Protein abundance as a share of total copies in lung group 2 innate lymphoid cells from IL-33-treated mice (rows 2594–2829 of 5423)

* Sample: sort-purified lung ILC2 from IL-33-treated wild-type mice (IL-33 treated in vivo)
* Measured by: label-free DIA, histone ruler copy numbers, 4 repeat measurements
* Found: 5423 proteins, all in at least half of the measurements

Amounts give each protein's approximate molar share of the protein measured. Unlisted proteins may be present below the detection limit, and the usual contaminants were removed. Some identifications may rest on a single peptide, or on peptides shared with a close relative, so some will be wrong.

gene name	protein	abundance (ppm)
Nfyc	Nuclear transcription factor Y subunit gamma	10
Chchd2	Coiled-coil-helix-coiled-coil-helix domain-containing protein 2	10
Dffa	DNA fragmentation factor subunit alpha	10
Appl1	DCC-interacting protein 13-alpha	10
Ampd2	AMP deaminase 2	10
Nudcd1	NudC domain-containing protein 1	10
Ints4	Integrator complex subunit 4	10
Sirt7	NAD-dependent protein deacetylase sirtuin-7	10
Uap1l1	UDP-N-acetylhexosamine pyrophosphorylase-like protein 1	10
Tmem11	Transmembrane protein 11, mitochondrial	10
Usp9x	Ubiquitin carboxyl-terminal hydrolase 9X	10
Ptpn11	Tyrosine-protein phosphatase non-receptor type 11	10
Rcl1	RNA 3'-terminal phosphate cyclase-like protein	10
Sptlc1	Serine palmitoyltransferase 1	10
Rab11fip1	Rab11 family-interacting protein 1	10
Elf1	ETS-related transcription factor Elf-1	10
Colgalt1	Procollagen galactosyltransferase 1	10
Psd4	PH and SEC7 domain-containing protein 4	10
Pdxk	Pyridoxal kinase	10
Trim25	E3 ubiquitin/ISG15 ligase TRIM25	10
Eif2b5	Translation initiation factor eIF2B subunit epsilon	10
Trp53i11	Tumor protein p53-inducible protein 11	10
Elof1	Transcription elongation factor 1 homolog	10
Mavs	Mitochondrial antiviral-signaling protein	10
Abi2	Abl interactor 2	10
Acadsb	Short/branched chain specific acyl-CoA dehydrogenase, mitochondrial	10
Wdr3	WD repeat-containing protein 3	9.9
Ubfd1	Ubiquitin domain-containing protein UBFD1	9.9
Oard1	ADP-ribose glycohydrolase OARD1	9.9
Nrbp1	Nuclear receptor-binding protein	9.9
Syngr2	Synaptogyrin-2	9.9
Pus10	tRNA pseudouridine synthase Pus10	9.9
Tpm2	Tropomyosin beta chain	9.9
Znf326	DBIRD complex subunit ZNF326	9.9
Ints10	Integrator complex subunit 10	9.9
Dimt1	Dimethyladenosine transferase	9.9
Nxt1	NTF2-related export protein 1	9.8
Thoc2	THO complex subunit 2	9.8
Ipo4	Importin-4	9.8
Rbm10	RNA-binding protein 10	9.8
Myl3	Myosin light chain 3	9.8
Vps72	Vacuolar protein sorting-associated protein 72 homolog	9.8
Pofut1	GDP-fucose protein O-fucosyltransferase 1	9.8
Lamp1	Lysosome-associated membrane glycoprotein 1	9.8
Fam50a	Protein FAM50A	9.8
Mboat7	Membrane-bound acylglycerophosphatidylinositol O-acyltransferase MBOAT7	9.8
Cxcl10	C-X-C motif chemokine 10	9.7
Sec23ip	SEC23-interacting protein	9.7
Ppp1r21	Protein phosphatase 1 regulatory subunit 21	9.7
Usp3	Ubiquitin carboxyl-terminal hydrolase 3	9.7
Pcca	Propionyl-CoA carboxylase alpha chain, mitochondrial	9.7
Mrpl15	Large ribosomal subunit protein uL15m	9.7
Edc3	Enhancer of mRNA-decapping protein 3	9.7
Fcf1	rRNA-processing protein FCF1 homolog	9.7
Mad1l1	Mitotic spindle assembly checkpoint protein MAD1	9.7
Q8WUR0	Protein C19orf12 homolog	9.7
Clp1	Polyribonucleotide 5'-hydroxyl-kinase Clp1	9.6
Mbd1	Methyl-CpG-binding domain protein 1	9.6
Traf2	TNF receptor-associated factor 2	9.6
Carhsp1	Calcium-regulated heat stable protein 1	9.6
Rheb	GTP-binding protein Rheb	9.6
Tmbim6	Bax inhibitor 1	9.6
Fcgr2	Low affinity immunoglobulin gamma Fc region receptor II	9.6
Ftsj3	pre-rRNA 2'-O-ribose RNA methyltransferase FTSJ3	9.6
Dtx3l	E3 ubiquitin-protein ligase DTX3L	9.6
Cript	Cysteine-rich PDZ-binding protein	9.6
Tm9sf4	Transmembrane 9 superfamily member 4	9.6
Ppp2r5c	Serine/threonine-protein phosphatase 2A 56 kDa regulatory subunit gamma isoform	9.6
Tyms	Thymidylate synthase	9.5
Tmco1	Calcium load-activated calcium channel	9.5
Gpx7	Glutathione peroxidase 7	9.5
Ssna1	Microtubule nucleation factor SSNA1	9.5
Ankrd13a	Ankyrin repeat domain-containing protein 13A	9.5
Aim2	Interferon-inducible protein AIM2	9.4
Etv6	Transcription factor ETV6	9.4
Nelfa	Negative elongation factor A	9.4
Gale	UDP-glucose 4-epimerase	9.4
Pex14	Peroxisomal membrane protein PEX14	9.4
Pgm3	Phosphoacetylglucosamine mutase	9.4
Casp6	Caspase-6	9.4
Brd4	Bromodomain-containing protein 4	9.4
Sap30bp	SAP30-binding protein	9.4
Heatr1	HEAT repeat-containing 1	9.4
Chchd4	Mitochondrial intermembrane space import and assembly protein 40	9.3
Slirp	SRA stem-loop-interacting RNA-binding protein, mitochondrial	9.3
Lactb2	Endoribonuclease LACTB2	9.3
Dnajc1	DnaJ homolog subfamily C member 1	9.3
Meis1	Homeobox protein Meis1	9.2
Krr1	KRR1 small subunit processome component homolog	9.2
Elp1	Elongator complex protein 1	9.2
Cdk7	Cyclin-dependent kinase 7	9.2
Prkag1	5'-AMP-activated protein kinase subunit gamma-1	9.2
Imp4	U3 small nucleolar ribonucleoprotein protein IMP4	9.2
Ppp2r5d	Serine/threonine-protein phosphatase 2A 56 kDa regulatory subunit	9.2
Gcat	2-amino-3-ketobutyrate coenzyme A ligase, mitochondrial	9.2
Ythdf3	YTH domain-containing family protein 3	9.2
Far1	Fatty acyl-CoA reductase 1	9.2
Gak	Cyclin-G-associated kinase	9.2
Babam1	BRISC and BRCA1-A complex member 1	9.2
Ilvbl	2-hydroxyacyl-CoA lyase 2	9.1
Smap1	Stromal membrane-associated protein 1	9.1
Tbc1d1	TBC1 domain family member 1	9.1
Wdr46	WD repeat-containing protein 46	9.1
Lancl1	Glutathione S-transferase LANCL1	9.1
Polb	DNA polymerase beta	9.1
Sra1	Steroid receptor RNA activator 1	9.1
Cfap141	Cilia- and flagella-associated protein 141	9.1
Jagn1	Protein jagunal homolog 1	9.1
Helb	DNA helicase B	9.1
Crot	Peroxisomal carnitine O-octanoyltransferase	9
Trappc2l	Trafficking protein particle complex subunit 2-like protein	9
Il13	Interleukin-13	9
Fam98a	Protein FAM98A	9
Flot1	Flotillin-1	9
Acss2	Acetyl-coenzyme A synthetase, cytoplasmic	9
Mapk9	Mitogen-activated protein kinase 9	9
Cwc22	Pre-mRNA-splicing factor CWC22 homolog	9
Cnot3	CCR4-NOT transcription complex subunit 3	9
Hint2	Adenosine 5'-monophosphoramidase HINT2	9
Rbm42	RNA-binding protein 42	8.9
Rbm4	RNA-binding protein 4	8.9
Tubgcp3	Gamma-tubulin complex component 3	8.9
Mtx2	Metaxin-2	8.9
Phox2b	Paired mesoderm homeobox protein 2B	8.9
Suox	Sulfite oxidase, mitochondrial	8.9
Grwd1	Glutamate-rich WD repeat-containing protein 1	8.9
Arhgap4	Rho GTPase-activating protein 4	8.8
Cdc26	Anaphase-promoting complex subunit CDC26	8.8
Dpy19l1	Protein C-mannosyl-transferase DPY19L1	8.8
IntS13	Integrator complex subunit 13	8.8
Cbl	E3 ubiquitin-protein ligase CBL	8.8
Zc3h14	Zinc finger CCCH domain-containing protein 14	8.8
Nrf1	Nuclear respiratory factor 1	8.8
Pdcd11	Protein RRP5 homolog	8.7
Atp2b4	Plasma membrane calcium-transporting ATPase 4	8.7
Nol11	Nucleolar protein 11	8.7
Alg2	Alpha-1,3/1,6-mannosyltransferase ALG2	8.7
Asf1b	Histone chaperone ASF1B	8.7
Golph3	Golgi phosphoprotein 3	8.7
Mrpl44	Large ribosomal subunit protein mL44	8.7
Mgat2	Alpha-1,6-mannosyl-glycoprotein 2-beta-N-acetylglucosaminyltransferase	8.7
Selenbp1	Methanethiol oxidase	8.7
Mrpl1	Large ribosomal subunit protein uL1m	8.7
Ldah	Lipid droplet-associated hydrolase	8.7
Ear2	Eosinophil cationic protein 2	8.7
Rras	Ras-related protein R-Ras	8.6
Aqr	RNA helicase aquarius	8.6
Rb1	Retinoblastoma-associated protein	8.6
Ap3d1	AP-3 complex subunit delta-1	8.6
Dgat1	Diacylglycerol O-acyltransferase 1	8.6
Ddx41	Probable ATP-dependent RNA helicase DDX41	8.6
Ppox	Protoporphyrinogen oxidase	8.6
Lime1	Lck-interacting transmembrane adapter 1	8.6
Mrpl55	Large ribosomal subunit protein mL55	8.6
Elp3	Elongator complex protein 3	8.6
Terf2ip	Telomeric repeat-binding factor 2-interacting protein 1	8.5
Nebl	LIM zinc-binding domain-containing Nebulette	8.5
Rnf20	E3 ubiquitin-protein ligase BRE1A	8.5
Psmd10	26S proteasome non-ATPase regulatory subunit 10	8.5
Gtf2e1	General transcription factor IIE subunit 1	8.5
Nat2	Arylamine N-acetyltransferase 2	8.5
Rab3gap2	Rab3 GTPase-activating protein non-catalytic subunit	8.4
Wdr36	WD repeat domain 36	8.4
Q9CRC3	UPF0235 protein C15orf40 homolog	8.4
Gabpb2	GA-binding protein subunit beta-2	8.4
Prl7c1	Prolactin-7C1	8.4
Psme3ip1	PSME3-interacting protein	8.4
Coasy	Bifunctional coenzyme A synthase	8.4
Opa3	Optic atrophy 3 protein homolog	8.4
Xrn1	5'-3' exoribonuclease 1	8.3
Cars1	Cysteine--tRNA ligase, cytoplasmic	8.3
Scaf4	SR-related and CTD-associated factor 4	8.3
Ngdn	Neuroguidin	8.3
Mrps5	Small ribosomal subunit protein uS5m	8.3
Trmt1l	tRNA (guanine(27)-N(2))-dimethyltransferase	8.3
Nvl	Nuclear valosin-containing protein-like	8.3
Znf622	Cytoplasmic 60S subunit biogenesis factor ZNF622	8.3
Tbpl1	TATA box-binding protein-like 1	8.3
Utp14a	U3 small nucleolar RNA-associated protein 14 homolog A	8.3
Vkorc1l1	Vitamin K epoxide reductase complex subunit 1-like protein 1	8.3
Usp47	Ubiquitin carboxyl-terminal hydrolase 47	8.3
Ahctf1	Protein ELYS	8.3
Gstm1	Glutathione S-transferase Mu 1	8.3
Utp23	rRNA-processing protein UTP23 homolog	8.3
Cwf19l1	CWF19-like protein 1	8.3
Wdr44	WD repeat-containing protein 44	8.3
Ring1	E3 ubiquitin-protein ligase RING1	8.2
Dhx16	DEAH (Asp-Glu-Ala-His) box polypeptide 16	8.2
Trappc5	Trafficking protein particle complex subunit 5	8.2
Commd2	COMM domain-containing protein 2	8.2
Rgs14	Regulator of G-protein signaling 14	8.2
Uap1	UDP-N-acetylhexosamine pyrophosphorylase	8.2
Gabarapl2	Gamma-aminobutyric acid receptor-associated protein-like 2	8.2
Ints14	Integrator complex subunit 14	8.2
Pi4k2a	Phosphatidylinositol 4-kinase type 2-alpha	8.2
Mrpl47	Large ribosomal subunit protein uL29m	8.2
Cdc23	Cell division cycle protein 23 homolog	8.2
Pex19	Peroxisomal biogenesis factor 19	8.2
Camk1d	Calcium/calmodulin-dependent protein kinase type 1D	8.2
Hexim1	Protein HEXIM1	8.2
Ankfy1	Rabankyrin-5	8.2
Tbcd	Tubulin-specific chaperone D	8.2
Q80X32	UPF0461 protein C5orf24 homolog	8.2
Pus7	Pseudouridylate synthase 7 homolog	8.2
Agfg1	Arf-GAP domain and FG repeat-containing protein 1	8.2
Dcaf8	DDB1- and CUL4-associated factor 8	8.1
Ppcs	Phosphopantothenate--cysteine ligase	8.1
Mms19	MMS19 nucleotide excision repair protein homolog	8.1
Rbm5	RNA-binding protein 5	8.1
Thap11	THAP domain-containing protein 11	8.1
Mrpl28	Large ribosomal subunit protein bL28m	8.1
Scrn2	Secernin-2	8
Arl6ip6	ADP-ribosylation factor-like protein 6-interacting protein 6	8
Dhx58	ATP-dependent RNA helicase DHX58	8
Nfyb	Nuclear transcription factor Y subunit beta	8
Las1l	Ribosomal biogenesis protein LAS1L	8
Gsk3a	Glycogen synthase kinase-3 alpha	8
Llph	Protein LLP homolog	8
Recql	ATP-dependent DNA helicase Q1	8
Suz12	Polycomb protein Suz12	8
Abhd16a	Phosphatidylserine lipase ABHD16A	8
Plg	Plasminogen	8
Tor3a	Torsin-3A	8
Trmt6	tRNA (adenine(58)-N(1))-methyltransferase non-catalytic subunit TRM6	7.9
Wdr75	WD repeat-containing protein 75	7.9
Zmat2	Zinc finger matrin-type protein 2	7.9
Stx11	Syntaxin-11	7.9
Utp6	U3 small nucleolar RNA-associated protein 6 homolog	7.9
Pi4ka	Phosphatidylinositol 4-kinase alpha	7.9
Hexa	Beta-hexosaminidase subunit alpha	7.9
Dcp1a	mRNA-decapping enzyme 1A	7.9
Ubqln2	Ubiquilin-2	7.8
Tomm7	Mitochondrial import receptor subunit TOM7 homolog	7.8
Ubac2	Ubiquitin-associated domain-containing protein 2	7.8
Bud23	18S rRNA (guanine-N(7))-methyltransferase	7.8
Cwc27	Spliceosome-associated protein CWC27 homolog	7.8